Bos taurus SEPT4 – Septin

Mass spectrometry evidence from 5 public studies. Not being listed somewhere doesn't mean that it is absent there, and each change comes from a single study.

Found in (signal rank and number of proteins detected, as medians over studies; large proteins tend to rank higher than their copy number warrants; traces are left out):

arcuate nucleus; rank 650 of 4300 (1 study)
cerebral cortex; rank 450 of 1200 (1 study)
kidney; rank 2100 of 5200 (1 study)
testis; rank 2800 of 4400 (1 study)

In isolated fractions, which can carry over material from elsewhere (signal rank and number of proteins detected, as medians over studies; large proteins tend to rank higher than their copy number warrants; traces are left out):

ovarian medulla, decellularized extracellular matrix; rank 370 of 2200 (1 study)
endometrium, decellularized extracellular matrix; rank 380 of 1900 (1 study)
oviduct, decellularized extracellular matrix; rank 480 of 2500 (1 study)
ovarian cortex, decellularized extracellular matrix; rank 420 of 1900 (1 study)